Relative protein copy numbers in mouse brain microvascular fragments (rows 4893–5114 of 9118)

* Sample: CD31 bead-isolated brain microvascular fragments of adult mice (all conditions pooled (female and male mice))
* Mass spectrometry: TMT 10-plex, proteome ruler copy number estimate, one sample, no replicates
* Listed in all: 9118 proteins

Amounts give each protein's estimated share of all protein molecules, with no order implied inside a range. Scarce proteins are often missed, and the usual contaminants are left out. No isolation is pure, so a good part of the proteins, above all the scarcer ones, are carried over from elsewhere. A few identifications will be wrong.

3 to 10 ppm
Symbol	Accession	Description
1110059G10Rik	Q8K039	Uncharacterized protein KIAA1143 homolog
Acp2	P24638	Lysosomal acid phosphatase
Acvr1	P37172	Activin receptor type-1
Acy1	ENSMUSP00000149789.2	aminoacylase 1
Acyp1	P56376	Acylphosphatase-1
Adcy2	ENSMUSP00000022013.8	adenylate cyclase 2
Adgre1	Q61549	Adhesion G protein-coupled receptor E1
Adgrf5	ENSMUSP00000153373.2	adhesion G protein-coupled receptor F5
Afap1	Q80YS6	Actin filament-associated protein 1
Ahsa2	Q8N9S3	Activator of 90 kDa heat shock protein ATPase homolog 2
Anapc7	Q9WVM3	Anaphase-promoting complex subunit 7
Ankrd26	ENSMUSP00000108449.2	ankyrin repeat domain 26
Apbb1ip	Q8R5A3	Amyloid beta A4 precursor protein-binding family B member 1-interacting protein
Aph1a	Q8BVF7	Gamma-secretase subunit APH-1A
Arfgef1	G3X9K3	Brefeldin A-inhibited guanine nucleotide-exchange protein 1
Arhgap17	Q3UIA2	Rho GTPase-activating protein 17
Arhgef10	ENSMUSP00000125526.2	Rho guanine nucleotide exchange factor (GEF) 10
Arid1a	A2BH40	AT-rich interactive domain-containing protein 1A
Armcx5	Q3UZB0	Armadillo repeat-containing X-linked protein 5
Atp10a	O54827	Phospholipid-transporting ATPase VA
Atp6v0a2	P15920	V-type proton ATPase 116 kDa subunit a 2
Atp9b	ENSMUSP00000153157.2	ATPase, class II, type 9B
B3glct	Q8BHT6	Beta-1,3-glucosyltransferase
Bbs7	Q8K2G4	BBSome complex member BBS7
Bclaf3	A2AG58	BCLAF1 and THRAP3 family member 3
Bsdc1	Q80Y55	BSD domain-containing protein 1
C2cd2l	Q80X80	Phospholipid transfer protein C2CD2L
Calb2	ENSMUSP00000148680.2	calbindin 2
Cbs	Q91WT9	Cystathionine beta-synthase
Ccdc102a	Q3TMW1	Coiled-coil domain-containing protein 102A
Ccdc127	ENSMUSP00000123805.2	coiled-coil domain containing 127
Ccdc59	Q8R2N0	Thyroid transcription factor 1-associated protein 26
Ccdc85b	Q6PDY0	Coiled-coil domain-containing protein 85B
Ccdc86	Q9JJ89	Coiled-coil domain-containing protein 86
Cd40	P27512	Tumor necrosis factor receptor superfamily member 5
Cdk7	Q03147	Cyclin-dependent kinase 7
Cdyl	Q9WTK2	Chromodomain Y-like protein
Clmn	Q8C5W0	Calmin
Cluh	ENSMUSP00000090593.6	clustered mitochondria (cluA/CLU1) homolog
Cntfr	O88507	Ciliary neurotrophic factor receptor subunit alpha
Cog4	ENSMUSP00000133297.2	component of oligomeric golgi complex 4
Crtap	Q9CYD3	Cartilage-associated protein
Ctr9	Q62018	RNA polymerase-associated protein CTR9 homolog
Cyria	Q8BHZ0	CYFIP-related Rac1 interactor A
Cyth2	ENSMUSP00000147706.2	cytohesin 2
D8Ertd738e	Q8R1F0	Leydig cell tumor 10 kDa protein homolog
Decr2	ENSMUSP00000157417.2	2-4-dienoyl-Coenzyme A reductase 2, peroxisomal
Dennd2b	Q924W7	DENN domain-containing protein 2B
Dnajc21	E9Q8D0	DnaJ homolog subfamily C member 21
Dync1h1	ENSMUSP00000126117.2	dynein cytoplasmic 1 heavy chain 1
Eeig2	Q8BQS4	EEIG family member 2
Efhd1	Q9D4J1	EF-hand domain-containing protein D1
Eif4e3	Q9DBB5	Eukaryotic translation initiation factor 4E type 3
Elmod2	Q8BGF6	ELMO domain-containing protein 2
Fam110d	Q80X91	Protein FAM110D
Fam174a	Q9D3L0	Membrane protein FAM174A
Fam76a	Q922G2	Protein FAM76A
Fbln5	Q9WVH9	Fibulin-5
Fbxo4	Q8CHQ0	F-box only protein 4
Filip1	ENSMUSP00000158921.2	filamin A interacting protein 1
Fli1	P26323	Friend leukemia integration 1 transcription factor
Fnbp4	ENSMUSP00000159108.2	formin binding protein 4
Fyb1	O35601	FYN-binding protein 1
Fyn	P39688	Tyrosine-protein kinase Fyn
Gabbr1	Q9WV18	Gamma-aminobutyric acid type B receptor subunit 1
Gle1	Q8R322	mRNA export factor GLE1
Glt8d1	Q6NSU3	Glycosyltransferase 8 domain-containing protein 1
Gnl1	P36916	Guanine nucleotide-binding protein-like 1
Gp1bb	P56400	Platelet glycoprotein Ib beta chain
Gpat4	Q8K2C8	Glycerol-3-phosphate acyltransferase 4
Gpr108	Q91WD0	Protein GPR108
Gpr155	A2AWR3	Lysosomal cholesterol signaling protein
Grb10	Q60760	Growth factor receptor-bound protein 10
Grsf1	ENSMUSP00000108860.2	G-rich RNA sequence binding factor 1
Gstm4	Q8R5I6	Glutathione S-transferase Mu 4
Gtf2h2	Q9JIB4	General transcription factor IIH subunit 2
Gtf2h4	O70422	General transcription factor IIH subunit 4
H2ax	P27661	Histone H2AX
Hbs1l	ENSMUSP00000020153.10	Hbs1-like (S. cerevisiae)
Heatr5b	Q8C547	HEAT repeat-containing protein 5B
Hectd3	Q3U487	E3 ubiquitin-protein ligase HECTD3
Hypk	ENSMUSP00000106242.2	huntingtin interacting protein K
Ica1	ENSMUSP00000111181.2	islet cell autoantigen 1
Ift88	ENSMUSP00000113768.2	intraflagellar transport 88
Ikzf1	ENSMUSP00000075992.5	IKAROS family zinc finger 1
Il16	O54824	Pro-interleukin-16
Il1r1	ENSMUSP00000110443.2	interleukin 1 receptor, type I
Ilrun	Q3TT38	Protein ILRUN
Impa2	Q91UZ5	Inositol monophosphatase 2
Ints4	Q8CIM8	Integrator complex subunit 4
Ints8	Q80V86	Integrator complex subunit 8
Ip6k1	Q6PD10	Inositol hexakisphosphate kinase 1
Irf8	P23611	Interferon regulatory factor 8
Itga8	A2ARA8	Integrin alpha-8
Kcna2	P63141	Potassium voltage-gated channel subfamily A member 2
Kcnip4	Q6PHZ8	Kv channel-interacting protein 4
Kidins220	ENSMUSP00000063999.6	kinase D-interacting substrate 220
Klhl6	Q6V595	Kelch-like protein 6
Laptm4a	ENSMUSP00000020909.5	lysosomal-associated protein transmembrane 4A
Leng8	ENSMUSP00000112428.2	leukocyte receptor cluster (LRC) member 8
Lgalsl	Q8VED9	Galectin-related protein
Lrif1	ENSMUSP00000102347.3	ligand dependent nuclear receptor interacting factor 1
Maf	P54843	Transcription factor Maf
Man1a2	P39098	Mannosyl-oligosaccharide 1,2-alpha-mannosidase IB
Mcub	ENSMUSP00000029624.10	mitochondrial calcium uniporter dominant negative beta subunit
Mgat1	P27808	Alpha-1,3-mannosyl-glycoprotein 2-beta-N-acetylglucosaminyltransferase
Mical3	ENSMUSP00000158944.2	microtubule associated monooxygenase, calponin and LIM domain containing 3
Mlh1	Q9JK91	DNA mismatch repair protein Mlh1
Mpdz	Q8VBX6	Multiple PDZ domain protein
Mre11	Q61216	Double-strand break repair protein MRE11
Mrpl12	Q9DB15	Large ribosomal subunit protein bL12m
Mrpl33	Q9CQP0	Large ribosomal subunit protein bL33m
Mrps26	Q80ZS3	Small ribosomal subunit protein mS26
Mta1	ENSMUSP00000064338.5	metastasis associated 1
Mtmr3	ENSMUSP00000049079.7	myotubularin related protein 3
Mtor	Q9JLN9	Serine/threonine-protein kinase mTOR
Mtr	A6H5Y3	Methionine synthase
Mug1	P28665	Murinoglobulin-1
Mxra7	Q9CZH7	Matrix-remodeling-associated protein 7
Naa40	ENSMUSP00000157616.2	N(alpha)-acetyltransferase 40, NatD catalytic subunit
Napepld	Q8BH82	N-acyl-phosphatidylethanolamine-hydrolyzing phospholipase D
Negr1	ENSMUSP00000041132.6	neuronal growth regulator 1
Ngdn	Q9DB96	Neuroguidin
Nisch	Q80TM9	Nischarin
Nme7	Q9QXL8	Nucleoside diphosphate kinase homolog 7
Nr2f2	ENSMUSP00000086993.6	nuclear receptor subfamily 2, group F, member 2
Ntmt1	Q8R2U4	N-terminal Xaa-Pro-Lys N-methyltransferase 1
P33monox	Q9DBN4	Putative monooxygenase p33MONOX
Pam16	Q9CQV1	Mitochondrial import inner membrane translocase subunit TIM16
Pank4	Q80YV4	4'-phosphopantetheine phosphatase
Pard3	ENSMUSP00000125212.2	par-3 family cell polarity regulator
Paxx	Q8K0Y7	Protein PAXX
Pdcd11	Q6NS46	Protein RRP5 homolog
Pde3a	Q9Z0X4	cGMP-inhibited 3',5'-cyclic phosphodiesterase 3A
Pdlim4	P70271	PDZ and LIM domain protein 4
Pex5	O09012	Peroxisomal targeting signal 1 receptor
Phf23	ENSMUSP00000117635.2	PHD finger protein 23
Plxdc1	Q91ZV7	Plexin domain-containing protein 1
Poglut2	Q9JHP7	Protein O-glucosyltransferase 2
Polk	Q9QUG2	DNA polymerase kappa
Polr1c	P52432	DNA-directed RNA polymerases I and III subunit RPAC1
Polr3h	Q9D2C6	DNA-directed RNA polymerase III subunit RPC8
Pop4	Q9CR08	Ribonuclease P protein subunit p29
Ppp4r3a	ENSMUSP00000129654.2	protein phosphatase 4 regulatory subunit 3A
Prepl	Q8C167	Prolyl endopeptidase-like
Ptp4a3	Q9D658	Protein tyrosine phosphatase type IVA 3
Rad50	ENSMUSP00000020649.8	RAD50 double strand break repair protein
Rbks	Q8R1Q9	Ribokinase
Rbm27	Q5SFM8	RNA-binding protein 27
Rffl	Q6ZQM0	E3 ubiquitin-protein ligase rififylin
Rin3	P59729	Ras and Rab interactor 3
Rnf2	Q9CQJ4	E3 ubiquitin-protein ligase RING2
Rnf213	ENSMUSP00000091429.6	ring finger protein 213
RO60	O08848	RNA-binding protein Ro60
Rph3a	P47708	Rabphilin-3A
Rprd1a	Q8VDS4	Regulation of nuclear pre-mRNA domain-containing protein 1A
Rptor	ENSMUSP00000026671.7	regulatory associated protein of MTOR, complex 1
Scyl1	ENSMUSP00000158013.2	SCY1-like 1 (S. cerevisiae)
Sec16a	E9QAT4	Protein transport protein Sec16A
Senp8	Q9D2Z4	Sentrin-specific protease 8
Sfr1	Q8BP27	Swi5-dependent recombination DNA repair protein 1 homolog
Sh3bp1	P55194	SH3 domain-binding protein 1
Sidt2	ENSMUSP00000124750.2	SID1 transmembrane family, member 2
Sil1	Q9EPK6	Nucleotide exchange factor SIL1
Slc13a5	ENSMUSP00000119417.3	solute carrier family 13 (sodium-dependent citrate transporter), member 5
Slc19a1	P41438	Reduced folate transporter
Slc25a19	Q9DAM5	Mitochondrial thiamine pyrophosphate carrier
Slc25a40	Q8BGP6	Mitochondrial glutathione transporter SLC25A40
Slc25a44	ENSMUSP00000130075.2	solute carrier family 25, member 44
Slc25a46	Q9CQS4	Mitochondrial outer membrane protein SLC25A46
Slc38a10	Q5I012	Solute carrier family 38 member 10
Slc9a6	ENSMUSP00000115364.3	solute carrier family 9 (sodium/hydrogen exchanger), member 6
Slu7	Q8BHJ9	Pre-mRNA-splicing factor SLU7
Sowahc	Q8C0J6	Ankyrin repeat domain-containing protein SOWAHC
Spns1	ENSMUSP00000112954.2	SPNS lysolipid transporter 1, lysophospholipid
Srp19	ENSMUSP00000112826.2	signal recognition particle 19
Stat5b	P42232	Signal transducer and activator of transcription 5B
Stxbp6	ENSMUSP00000052639.7	syntaxin binding protein 6 (amisyn)
Sun2	Q8BJS4	SUN domain-containing protein 2
Susd2	Q9DBX3	Sushi domain-containing protein 2
Taf6	Q62311	Transcription initiation factor TFIID subunit 6
Tbc1d5	Q80XQ2	TBC1 domain family member 5
Tbce	Q8CIV8	Tubulin-specific chaperone E
Thap11	Q9JJD0	THAP domain-containing protein 11
Thnsl1	Q8BH55	Threonine synthase-like 1
Tm9sf1	ENSMUSP00000115403.2	transmembrane 9 superfamily member 1
Tmem160	ENSMUSP00000147418.2	transmembrane protein 160
Tmem161b	ENSMUSP00000153673.2	transmembrane protein 161B
Tmem168	Q91VX9	Transmembrane protein 168
Tmem176b	Q9R1Q6	Transmembrane protein 176B
Tmtc4	Q8BG19	Protein O-mannosyl-transferase TMTC4
Tnpo2	Q99LG2	Transportin-2
Tns3	Q5SSZ5	Tensin-3
Tpd52	ENSMUSP00000123147.2	tumor protein D52
Trappc9	Q3U0M1	Trafficking protein particle complex subunit 9
Trim41	ENSMUSP00000119707.2	tripartite motif-containing 41
Tsc2	ENSMUSP00000154706.2	TSC complex subunit 2
Tubgcp4	ENSMUSP00000106286.2	tubulin, gamma complex associated protein 4
Txnl4b	Q8BUH1	Thioredoxin-like protein 4B
Ube2g2	P60605	Ubiquitin-conjugating enzyme E2 G2
Ube3c	Q80U95	Ubiquitin-protein ligase E3C
Ube4b	Q9ES00	Ubiquitin conjugation factor E4 B
Ugdh	O70475	UDP-glucose 6-dehydrogenase
Uhmk1	P97343	Serine/threonine-protein kinase Kist
Unk	Q8BL48	RING finger protein unkempt homolog
Uros	P51163	Uroporphyrinogen-III synthase
Utp3	Q9JI13	Something about silencing protein 10
Vcpip1	ENSMUSP00000051248.7	valosin containing protein (p97)/p47 complex interacting protein 1
Wdr45b	Q9CR39	WD repeat domain phosphoinositide-interacting protein 3
Wdsub1	Q9D0I6	WD repeat, SAM and U-box domain-containing protein 1
Wwox	Q91WL8	WW domain-containing oxidoreductase
Xrcc1	Q60596	DNA repair protein XRCC1
Xrcc6	ENSMUSP00000068559.7	X-ray repair complementing defective repair in Chinese hamster cells 6
Yif1b	ENSMUSP00000103872.2	Yip1 interacting factor homolog B (S. cerevisiae)
Zc3h4	ENSMUSP00000096386.4	zinc finger CCCH-type containing 4
Zdhhc17	Q80TN5	Palmitoyltransferase ZDHHC17
Zfand2b	ENSMUSP00000124552.2	zinc finger, AN1 type domain 2B
Zfp91	Q62511	E3 ubiquitin-protein ligase ZFP91
Zfyve16	Q80U44	Zinc finger FYVE domain-containing protein 16
Znf622	Q91VY9	Cytoplasmic 60S subunit biogenesis factor ZNF622
Zw10	O54692	Centromere/kinetochore protein zw10 homolog
Zyg11b	Q3UFS0	Protein zyg-11 homolog B